Title: PF3D7_0319500 – RNA-binding protein, putative in Plasmodium falciparum

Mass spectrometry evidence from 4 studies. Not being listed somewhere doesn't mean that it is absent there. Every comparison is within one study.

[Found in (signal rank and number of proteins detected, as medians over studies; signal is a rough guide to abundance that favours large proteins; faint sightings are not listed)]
• cultured cells: no. 1700 of 3800 (2 studies, 1600 to 1800)
• cultured cells (Plasmodium falciparum with Homo sapiens): no. 1400 of 2500 (1 study)
• gametocytes: no. 2400 of 4300 (1 study)
• asexual blood stage (Plasmodium falciparum with Homo sapiens): no. 3100 of 5900 (1 study)

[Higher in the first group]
• GID2 knockout vs wild type, in Plasmodium falciparum parasites in cultured human red blood cells, whole cell lysate: 1.5× (n=5)